Bromodomain-containing protein 9 (BRD9), Homo sapiens [Q9H8M2]

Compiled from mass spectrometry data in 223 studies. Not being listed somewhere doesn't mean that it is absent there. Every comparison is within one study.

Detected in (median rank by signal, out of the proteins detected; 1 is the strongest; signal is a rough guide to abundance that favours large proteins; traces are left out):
- IMR-90 cells	#2100 of 7500 (1 study)
- fibroblasts (Homo sapiens with Murine respirovirus)	#2100 of 7300 (1 study)
- LP-1 cells	#2400 of 8100 (1 study)
- OPM-2 cells	#2600 of 8100 (1 study)
- fibroblasts	#2400 of 6800 (3 studies, 2100 to 3400)
- cancer-associated fibroblasts	#2400 of 6400 (1 study)
- fibroblasts (Homo sapiens with Human betaherpesvirus 5)	#2600 of 6900 (1 study)
- RPE1 cells	#1800 of 3000 (1 study)
- mesenchymal stem cells	#2700 of 6800 (1 study)
- lentoid bodies	#3200 of 8700 (1 study)
- stem cell-derived islets	#2500 of 4700 (1 study)
- LS180 cells	#3800 of 11000 (1 study)
- T2 cells	#2500 of 4700 (1 study)
- SK-MEL-147 cells	#3300 of 8000 (1 study)
- Merkel cell carcinoma xenograft tumor (Homo sapiens with Mus musculus)	#3900 of 11000 (1 study)
- A673 cells	#3000 of 6300 (1 study)
- HEL cells	#2900 of 5500 (1 study)
- ovarian carcinoma	#2700 of 4400 (1 study)
- fibroblasts (Homo sapiens with human cytomegalovirus)	#3300 of 6600 (1 study)
- hESC-derived organoids	#3500 of 7200 (1 study)
- pancreatic cancer cells	#3200 of 5900 (2 studies, 2000 to 4400)
- LPS141 cells	#3800 of 8200 (1 study)
- HMC3 cells	#3800 of 8100 (2 studies, 3200 to 4300)
- AML cells	#3200 of 5700 (1 study)
- NALM-6 cells	#3900 of 8100 (1 study)
- iPSC-derived cardiomyocytes	#3500 of 6500 (3 studies, 3300 to 3900)
- skin fibroblasts	#3500 of 6700 (2 studies, 2300 to 4700)
- SUM159PT cells	#3500 of 6400 (2 studies, 2900 to 4100)
- Hep3B2.1-7 cells	#3600 of 6600 (1 study)
- cancer cell lines	#3800 of 7300 (1 study)
- MDA-MB-231-LM2 cells	#3300 of 5600 (1 study)
- HEK293 cells	#4100 of 8200 (7 studies, 3800 to 6500)
- Jurkat cells	#4000 of 8100 (4 studies, 2800 to 4900)
- MEL202 R625G-DEG cells	#4000 of 7900 (1 study)
- THP-1 cells	#3600 of 6200 (4 studies, 2900 to 4300)
- TIG-3 cells	#3700 of 6700 (1 study)
- SW620 cells	#4100 of 7900 (1 study)
- HUVEC-CS cells	#3500 of 5900 (1 study)
- MDA-MB-231 cells	#4100 of 7700 (7 studies, 1100 to 5300)
- T-ALL cells	#4000 of 7500 (1 study)
- NCI-H2030 cells	#4200 of 7900 (1 study)
- NB1 cells	#4300 of 8300 (2 studies, 3200 to 5300)
- OVCAR-3 cells	#4400 of 8700 (2 studies, 4100 to 4700)
- K562 cells	#4100 of 7300 (7 studies, 500 to 5300)
- A549 cells	#4300 of 8000 (4 studies, 2300 to 6000)
- AML blasts	#3400 of 5000 (1 study)
- HFFF-TERT fibroblasts (Homo sapiens with Human betaherpesvirus 5)	#4100 of 7000 (2 studies, 3100 to 5000)
- lymphoma cell lines	#4700 of 9100 (1 study)
- HFFF-TERT fibroblasts (Homo sapiens with human cytomegalovirus)	#3700 of 5800 (1 study)
- A375 cells	#4200 of 7400 (4 studies, 3700 to 6200)
- neurons	#3700 of 5800 (1 study)
- HUVEC	#4000 of 6500 (3 studies, 2400 to 5700)
- iPSC-derived neuronal cells	#4300 of 7600 (1 study)
- induced pluripotent stem cells	#4300 of 7300 (7 studies, 2700 to 5500)
- BT-474 cells	#4400 of 7700 (2 studies, 3400 to 5400)
- embryonic stem cells	#4700 of 9000 (3 studies, 4200 to 5400)
- MCF10A cells	#4300 of 7500 (2 studies, 3700 to 5000)
- NCI-H1975 cells	#4500 of 7900 (1 study)
- KCNR cells	#4700 of 8700 (1 study)
- OCI-Ly1 cells	#4500 of 7900 (1 study)
- SH-SY5Y cells	#4500 of 8000 (10 studies, middle half 4100 to 4800)
- JJN-3 cells	#4600 of 8400 (1 study)
- soleus muscle	#3800 of 5800 (1 study)
- OV231 cells	#4300 of 7200 (1 study)
- DLD-1 cells	#4900 of 9300 (2 studies, 3900 to 5800)
- PEO1 cells	#4000 of 6300 (1 study)
- SK-BR-3 cells	#3800 of 5600 (1 study)
- THP-1 macrophages	#4300 of 7100 (1 study)
- Calu-3 cells (Homo sapiens with Severe acute respiratory syndrome coronavirus 2)	#4400 of 7400 (1 study)
- HFFF2 cells (Homo sapiens with Human betaherpesvirus 5)	#4200 of 6800 (1 study)
- LM2 cells	#4400 of 7400 (1 study)
- double-positive cells	#3900 of 5800 (1 study)
- K029A cells	#4100 of 6300 (1 study)
- MAST109 cells	#4900 of 8700 (1 study)
- trophectoderm-like cells	#4900 of 8600 (1 study)
- Mast97 cells	#4900 of 8700 (1 study)
- iPSC-derived endothelial cells	#4300 of 6700 (1 study)
- HaCaT cells (Homo sapiens with Human alphaherpesvirus 1)	#4200 of 6600 (1 study)
- SNU-423 cells	#4300 of 6600 (1 study)
- KBM-7 cells	#4600 of 7500 (1 study)
- QBI-293 cells	#4400 of 7000 (1 study)
- MDA-MB-468 cells	#4800 of 8200 (2 studies, 3700 to 5800)
- DAOY cells	#4400 of 7000 (1 study)
- neural progenitor cells	#4600 of 7500 (2 studies, 4100 to 5100)
- Huh7 cells	#5300 of 9800 (3 studies, 2700 to 5300)
- cervical squamous cell carcinoma cells	#4200 of 6300 (1 study)
- HPAC cells	#4200 of 6100 (1 study)
- HEK293T cells	#4800 of 8000 (10 studies, middle half 4200 to 5500)
- colorectal tumor	#5400 of 10000 (1 study)
- OV81.2 cells	#4600 of 7200 (1 study)
- HCT116 cells	#4800 of 7800 (4 studies, 3900 to 6300)
- KYSE-270 cells	#4900 of 8300 (1 study)
- SW480 cells	#5000 of 8500 (3 studies, 3700 to 5800)
- HaCaT cells	#4900 of 8100 (2 studies, 4100 to 5700)
- THP-1 macrophages (Homo sapiens with Vaccinia virus)	#4700 of 7200 (1 study)
- dermal microvascular endothelial cells	#4500 of 6700 (2 studies, 4300 to 4800)
- BJ-5ta cells	#4400 of 6400 (1 study)
- A431 cells	#5000 of 8000 (2 studies, 4700 to 5300)
- MCF7 cells	#5000 of 8000 (7 studies, 1600 to 5700)
- BT-549 cells	#4900 of 7500 (1 study)
- SEM cells	#5100 of 8100 (1 study)
- NCI-H929 cells	#5200 of 8500 (1 study)
- TT cells	#5100 of 8100 (1 study)
- BE(2)-C cells	#4900 of 7400 (1 study)
- SU.86.86 cells	#5000 of 7900 (1 study)
- Ramos cells	#4600 of 6600 (1 study)
- BLM cells	#5000 of 7700 (1 study)
- medulloblastoma	#4800 of 7200 (1 study)
- U937 cells	#4900 of 7300 (1 study)
- RC-K8 cells	#5100 of 7800 (1 study)
- embryoid bodies	#5700 of 9500 (1 study)
- PANC-1 cells	#5300 of 8200 (2 studies)
- Flp-In T-REx 293 cells	#5400 of 8300 (1 study)
- MM.1S cells	#5400 of 8300 (1 study)
- HMy2.C1R cells	#5300 of 7700 (1 study)
- COR-L24 cells	#5600 of 8500 (1 study)
- SK-MEL-2 cells	#5400 of 8000 (1 study)
- 1321N1 cells	#6300 of 11000 (1 study)
- CD4+ T cells	#5300 of 7700 (1 study)
- mobilized peripheral blood CD34+ cells	#5500 of 8300 (1 study)
- A549 cells (Homo sapiens with Influenza A virus)	#5600 of 8600 (1 study)
- leukemic stem/progenitor cells	#5400 of 7800 (1 study)
- HT-29 cells	#5900 of 9100 (3 studies, 4400 to 6300)
- mammary xenograft tumor (Homo sapiens with Mus musculus)	#5600 of 8100 (1 study)
- HepG2 cells	#5800 of 8500 (3 studies, 4400 to 6100)
- iPSC-derived neural cells	#5700 of 8300 (1 study)
- D283 Med cells	#6200 of 9600 (1 study)
- MIA PaCa-2 cells	#5900 of 8600 (1 study)
- foreskin fibroblasts	#6200 of 9000 (1 study)
- iPSC-derived macrophages	#6200 of 9100 (1 study)
- HT-1080 cells	#6100 of 8900 (1 study)
- T-REx-293 cells	#6200 of 8900 (1 study)
- NCI-H660 cells	#6600 of 9500 (1 study)
- SK-MEL-28 cells	#7200 of 11000 (1 study)

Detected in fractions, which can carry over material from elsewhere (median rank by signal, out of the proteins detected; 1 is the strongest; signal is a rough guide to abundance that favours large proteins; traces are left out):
- RPE1 cells, DNA-protein cross-links	#74 of 2200 (1 study)
- B cells, cell surface	#75 of 380 (1 study)
- B cells, cell surface (Homo sapiens with Human gammaherpesvirus 4)	#110 of 410 (1 study)
- HF-TERT fibroblasts, cell surface (Homo sapiens with human cytomegalovirus)	#430 of 1700 (1 study)
- Huh7 cells, nucleus	#1100 of 4200 (1 study)
- K562 cells, lysosomes	#1100 of 3700 (1 study)

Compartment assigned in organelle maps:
- nucleus	NCI-H2009 cells, Flp-In 293 cells, HEK293 cells, SGBS preadipocytes

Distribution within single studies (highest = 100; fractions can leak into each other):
- haematopoietic and lymphoid cancer cell lines 100, bone cancer cell lines 73, urinary tract cancer cells 61, esophagus cancer cell lines 53, down to pleura cancer cell lines 26
- HCC1954 cells 100, HCC70 cells 54, HCC1569 cells 52, HCC1187 cells 50, down to SK-BR-3 cells 40
- Jurkat cells 100, SK-MEL-147 cells 84, LPS141 cells 66, K562 cells 60, down to SK-MEL-2 cells 25
- fractions of neural stem cells: nucleus 100, whole 29, cytosol 17

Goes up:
- human bone marrow-derived mesenchymal stromal cells expanded in culture | adipogenic differentiation (14 days) vs undifferentiated | 3.6x (n=5)
- human Calu-3 lung adenocarcinoma cells | alpha variant SARS-CoV-2 (3 days) vs not infected | 1.4x (n=3)
- cultured human cells (FamC set) | Torin plus CK2 inhibitor vs Torin alone | 1.3x (n=4)
- human Hap1 cells | chloroquine vs untreated | 5x (n=2)
- human Hap1 cells | chloroquine vs untreated, both DDI2 knockout | 5.6x (n=2)
- human HCT-116 colon cancer cells | CB039 (24 h) vs DMSO | 1.5x (n=4)
- human HCT116 cells with auxin-inducible degron-tagged UPF1 | auxin-induced UPF1 depletion (24 h) vs DMSO | 1.5x (n=4)
- human HFFF-TERT fibroblasts, cell-surface glycoprotein enrichment | vaccinia virus infection (18 h) vs mock | 1.6x (n=2)
- human induced pluripotent stem cells 201B7 vs human dermal fibroblasts HDF1388 in culture | iPSC 201B7 vs parental dermal fibroblasts | 1.9x (n=3)
- human LM3 hepatocellular carcinoma cells | MALAT1 knockdown vs negative control | quantified only in MALAT1 knockdown (n=3)
- human MDA-MB-231 triple-negative breast cancer cells | cisplatin-resistant vs cisplatin-sensitive | 2.2x (n=3)
- human NB1 neuroblastoma cells | ALKAL2 with lorlatinib vs ALKAL2 alone, 24 h | 1.7x (n=2)
- human OCI-Ly7 diffuse large B cell lymphoma cells | EZH2 inhibitor vs DMSO | 1.5x (n=4)
- human high-grade serous ovarian cancer cells | BCL2 inhibitor (72 h) vs DMSO | 3.3x (n=3)
- human SH-SY5Y neuroblastoma cells | differentiated vs undifferentiated, wild type | 1.6x (n=3)
- human SU-DHL-6 diffuse large B cell lymphoma cells | DOT1L inhibitor plus EZH2 inhibitor vs DMSO | 5x (n=4)
- human U251 glioblastoma cells under continuous temozolomide treatment | temozolomide for 6 days vs untreated | 1.6x (n=5)
- tissue-engineered human veins | reconditioning with whole blood vs decellularized | 3.3x (n=15)

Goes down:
- human A549 lung carcinoma cells | cisplatin vs dimethylformamide vehicle | 1.8x (n=5)
- human A673 Ewing sarcoma cells | 3D culture vs 2D adherent culture, control shGFP cells | 1.6x (n=3)
- primary B cells isolated from human peripheral blood and cultured | EBV infection (4 days) vs uninfected | 1.5x (n=3)
- primary B cells isolated from human peripheral blood and cultured | EBV infection (7 days) vs uninfected | 1.4x (n=3)
- cultured human cells (FamC set) | Torin vs DMSO | 1.4x (n=4)
- FACS-sorted erythroid cells from in vitro differentiation of human CD34+ hematopoietic stem and progenitor cells | orthochromatic stage vs polychromatophilic stage | 2.3x (n=4)
- human HEK293T cells | cysteine-free medium vs complete medium (24 h) | 1.7x (n=4)
- proliferative early-passage human IMR90 lung fibroblasts | Inflachromene (5 days) vs untreated | 3.4x (n=3)
- proliferative early-passage human IMR90 lung fibroblasts | serum starvation (0.01% FBS, 1 day) vs complete medium | 1.8x (n=3)
- induced hepatocytes differentiated from human iPSCs in culture vs human induced pluripotent stem cells | induced hepatocytes vs iPSCs, both control | 2x (n=5)
- H9 human embryonic stem cells differentiating into induced neurons by NGN2 induction | day 1 vs day 0 of neuronal differentiation | 1.7x (n=2)
- H9 human embryonic stem cells differentiating into induced neurons by NGN2 induction | day 2 vs day 0 of neuronal differentiation | 1.7x (n=2)
- H9 human embryonic stem cells differentiating into induced neurons by NGN2 induction | day 4 vs day 0 of neuronal differentiation | 1.4x (n=2)
- H9 human embryonic stem cells differentiating into induced neurons by NGN2 induction | day 6 vs day 0 of neuronal differentiation | 1.3x (n=2); this study has 2 more such comparisons
- human iPSC-derived cells carrying doxycycline-inducible NGN2, cultured feeder-free | day 7 of neuronal induction vs undifferentiated iPSCs | 1.9x (n=3)
- human iPSC-derived endothelial cells vs human induced pluripotent stem cells | iPSC-derived endothelial cells (day 21) vs undifferentiated iPSCs | 2.6x (n=3)
- human induced pluripotent stem cells differentiated into keratinocytes in culture | day 17 of differentiation vs day 0 | 1.6x (n=5)
- human KOLF2.1J iPSCs differentiated into neurons in culture | day 7 of neuronal differentiation vs undifferentiated iPSCs | 1.8x (n=5)
- human Ff-I01 iPSCs differentiated into hepatocyte-like cells in 2D culture | day 21 of differentiation vs day 0 iPSCs | 1.9x (n=3)
- lysosomes isolated by Lyso-IP from human K562 CRISPRi cells (total lysosomal extract) | ATP6V1E1 knockdown vs non-targeting control | 2.1x (n=3)
- human imatinib-resistant ImR K562 cells transduced with shRNA | LIN28A shRNA knockdown vs scrambled shRNA | 1.3x (n=3)
- immortalized human KM155C25 skeletal muscle satellite cells | differentiation day 3 (72 h) vs proliferating myoblasts (day -1) | 1.3x (n=3)
- immortalized human KM155C25 skeletal muscle satellite cells | differentiation day 4 (96 h) vs proliferating myoblasts (day -1) | 1.6x (n=3)
- human MCF7 breast cancer cells | STARD7 shRNA knockdown vs control shRNA | 1.7x (n=3)
- human MDA-MB-231 breast cancer cells | palbociclib (7 days) vs DMSO, in serum-containing medium | 1.9x (n=2)
- human MDA-MB-231 breast cancer cells | palbociclib (7 days) vs DMSO, serum-free medium for the last 24 h | 1.5x (n=3)
- human MDA-MB-231 triple-negative breast cancer cells | radioresistant vs parental (radiosensitive) | 1.7x (n=3)
- human PANC-1 pancreatic cancer cells | RMC-7977 (168 h) vs DMSO | 1.5x (n=3)
- pancreatic cells differentiated in vitro from human embryonic stem cell line HUES8 | day 59 duct-like organoids vs day 13 pancreatic progenitors | 1.6x (n=3)
- human PaTu-8902 pancreatic cancer cells | 5 uM brequinar (24 h) vs DMSO | 1.5x (n=3)
- human PaTu-8902 pancreatic cancer cells | 5 uM brequinar (7 days) vs DMSO | 1.6x (n=3)
- human ReNcell neural stem cells differentiated into neurons | day 8 vs day 0 of neuronal induction, 2D culture | 1.3x (n=2)
- human ReNcell neural stem cells differentiated into neurons | day 18 vs day 0 of neuronal induction, 2D culture | 1.6x (n=2)
- human ReNcell neural stem cells differentiated into neurons | day 3 vs day 0 of neuronal induction, 3D culture | 1.6x (n=2)
- human RPE1 cells arrested in G1 with palbociclib | palbociclib 6 days vs 2 days | 1.8x (n=3)
- human RPE1 cells arrested in G1 with palbociclib | palbociclib alone (enlarged) vs palbociclib plus Torin1 for 6 days | 1.4x (n=3)
- human SH-SY5Y neuroblastoma cells | FT671 vs DMSO, undifferentiated | 2.8x (n=3)
- human THP-1 cells | Semliki Forest virus infection vs mock | 5x (n=4)
- PMA-differentiated human THP-1 macrophages | MVA infection (12 h) vs mock-infected (12 h) | 1.6x (n=2)
- PMA-differentiated human THP-1 macrophages | MVA infection with cytosine arabinoside (12 h) vs mock-infected (12 h) | 1.5x (n=2)
- human U1 promonocytic cells latently infected with HIV-1 | DON vs untreated | 1.3x (n=3)
- human U1 promonocytic cells latently infected with HIV-1 | DON plus prostratin vs untreated | 1.4x (n=3)
- human U937 promonocytic cells | DON vs untreated | 1.4x (n=3)
- human U937 promonocytic cells | DON plus prostratin vs untreated | 1.4x (n=3)

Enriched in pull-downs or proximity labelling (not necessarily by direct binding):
- streptavidin pull-downs of biotinylated proteins from human A549 cells expressing BRD9-TurboID vs streptavidin pull-downs of biotinylated proteins from human A549 cells expressing mCherry-TurboID | BRD9-TurboID vs mCherry-TurboID control | quantified only in BRD9 untreated (n=3)
- engineered vascular tissues (fibrin-based 3D hydrogels) from primary human aortic smooth muscle cells, deglycosylated | guanidine-extracted ECM-enriched fraction vs tissue lysis buffer soluble fraction | 5.1x (n=7)
- pull-downs from human HBL-1 DLBCL cells | anti-BCL7A pull-down vs IgG pull-down, cells with wild-type BCL7A | quantified only in BCL7A WT (n=2)
- anti-HA pull-downs from human HEK293 cells | P44L HA-N-MYC pull-down vs control pull-down | quantified only in P44L N-MYC (n=2)
- streptavidin pull-downs of biotinylated proteins from human HEK293 Flp-In T-REx cells expressing FLAG-TurboID constructs | full-length RNPS1-TurboID vs NLS-TurboID control | quantified only in RNPS1 full-length (n=4)
- streptavidin pull-downs of biotinylated proteins from human HEK293 Flp-In T-REx cells expressing FLAG-TurboID constructs | RNPS1 C-terminal deletion-TurboID vs NLS-TurboID control | quantified only in RNPS1 DelC (n=4)
- anti-FLAG pull-downs from human HEK293 cells transfected with FLAG-tagged constructs | FLAG-POLR3B wild type pull-down vs empty FLAG vector, 11 h | quantified only in WT 11 h (n=3)
- BioID streptavidin pull-downs from human HEK293T cells | TRMT112-BirA* pull-down vs BirA* alone | quantified only in TRMT112 WT (n=5)
- nuclear extracts of human embryonic stem cell-derived retinal pigmented epithelium (hES-RPE) cells | BRG1 immunoprecipitation vs IgG control | quantified only in BRG1 IP (n=3)
- co-immunoprecipitations from nuclear fractions of human LNCaP-AR cells | anti-BAF155 pull-down vs rabbit IgG control | quantified only in BAF155 LNCaP-AR (n=2)
- neutravidin pull-downs of biotinylated proteins from human NB4 cells expressing BirA ligase | C/EBPα p30-BirA vs BirA alone | 2.6x (n=4)
- co-immunoprecipitations from nuclear fractions of human NCI-H660 cells | anti-BAF155 pull-down vs rabbit IgG control | quantified only in BAF155 H660 (n=3)
- anti-IgG pull-downs from human NL20 bronchial epithelial cells | SMARCA4 (BRG1) pull-down vs IgG control | quantified only in SMARCA4 IP (n=2)
- pull-downs from Krukenberg carcinoma tumor tissue (ovary) of a patient, second affinity capture set with RNasin | anti-ORF1p pull-down vs mouse IgG pull-down | 2.4x (n=3)
- streptavidin pull-downs from human RPMI8226 cells expressing TurboID-CSN5 | TurboID-CSN5 with biotin vs without biotin | quantified only in biotin (n=3)

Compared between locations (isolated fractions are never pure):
- Homo sapiens | cancer-associated fibroblasts vs cancer cell lines | 4.4x higher (n=3)
- Homo sapiens CD4+ T cells | nucleus vs cytosol, resting cells | 5.3x higher (n=3)
- Homo sapiens HEK293F cells | nuclear fraction vs cytoplasmic fraction | quantified only in nucleus input (n=4)
- Homo sapiens | HepG2 cells vs PH5CH hepatocytes | 2x lower (n=3)
- Homo sapiens | HLE cells vs PH5CH hepatocytes | 5.5x lower (n=3)
- Homo sapiens | HUVECs vs iPSCs | 2.5x lower (n=3)
- human neural stem cells | nucleus vs whole cell input | 3.4x higher (n=4)
- human neural stem cells | nucleus vs cytosol | 5.9x higher (n=4)
- Homo sapiens | PC3 vs 22RV1 cells, both vehicle controls in full medium | 3.2x lower (n=2)

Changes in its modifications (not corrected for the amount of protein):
- K373 acetylation (Q9H8M2): human JJN3 multiple myeloma cells | KANSL2 knockout vs wild type | 1.3x higher (n=4)
- S482 phosphorylation (Q9H8M2): human PANC-1 pancreatic carcinoma cells | vvDD-IL2 vaccinia virus infection vs mock | 1.8x higher (n=4)
- S483 phosphorylation (Q9H8M2): human PANC-1 pancreatic carcinoma cells | vvDD-IL2 vaccinia virus infection vs mock | 1.3x higher (n=4)
- S56 phosphorylation (Q9H8M2): human SW-480 colorectal adenocarcinoma cells | LB-100 (4 µM, 12 h) vs untreated | 1.7x lower (n=4)
- S566 phosphorylation (Q9H8M2): human BT-474 cells | 10% serum (10 min) vs untreated | 3x lower (n=4)
- S566 phosphorylation (Q9H8M2): human MIA PaCa-2 pancreatic cancer cells | MRTX1257 (24 h) vs DMSO | 1.7x lower (n=4)
- S566 phosphorylation (Q9H8M2): human retinal pigment epithelial cells | USP7 inhibitor (2 h) vs untreated | 1.7x lower (n=3)
- S566 phosphorylation (Q9H8M2): human retinal pigment epithelial cells | okadaic acid vs untreated | 1.6x lower (n=3)
- S566 phosphorylation (Q9H8M2): human RPE1 epithelial cells | DYRK1B-SFB overexpression (doxycycline, 36 h) vs DYRK1B control line | 1.6x lower (n=2)
- S566 phosphorylation (Q9H8M2): human SW-480 colorectal adenocarcinoma cells | LB-100 (4 µM, 12 h) vs untreated | 2x lower (n=4)
- S588 phosphorylation (Q9H8M2): human retinal pigment epithelial cells | okadaic acid vs untreated | 1.5x lower (n=3)
- S588 phosphorylation (Q9H8M2): human RPE1 epithelial cells | DYRK1B-SFB overexpression (doxycycline, 36 h) vs DYRK1B control line | 1.7x higher (n=2)
- S588 phosphorylation (Q9H8M2): differentiated human SGBS adipocytes at day 12 | 2 µM rosiglitazone vs solvent control | 3.8x higher (n=4)
- S588 phosphorylation (Q9H8M2): human SW-480 colorectal adenocarcinoma cells | LB-100 (4 µM, 12 h) vs untreated | 1.5x lower (n=4)
- T103 phosphorylation (Q9H8M2): human MCF-7 breast cancer cells | FGF4 (1 h) vs untreated | 2x lower (n=3)
- T103 phosphorylation (Q9H8M2): human pluripotent stem cells differentiating into cerebral organoids | 4 days vs 0 min of differentiation | 1.5x lower (n=4)
- T139 phosphorylation (Q9H8M2): human pancreatic ductal adenocarcinoma cells | copanlisib (24 h) vs vehicle control (24 h) | 1.8x higher (n=3)
- T139 phosphorylation (Q9H8M2): human pancreatic ductal adenocarcinoma cells | copanlisib plus subasumstat (24 h) vs vehicle control (24 h) | 1.6x higher (n=3)